Title: Oryza sativa Os09g0110400, Os09g0110400 protein

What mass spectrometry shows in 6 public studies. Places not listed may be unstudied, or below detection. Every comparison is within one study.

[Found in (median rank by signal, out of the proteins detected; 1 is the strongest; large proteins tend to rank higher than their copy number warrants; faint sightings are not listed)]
* shoot | no. 1700 of 4300 (1 study)
* shoot (Oryza sativa with Rhizoctonia solani) | no. 1800 of 4300 (1 study)
* leaf | no. 3000 of 7700 (4 studies, 2400 to 4900)
* seedling | no. 2500 of 4200 (1 study)
* seed | no. 3600 of 6000 (1 study)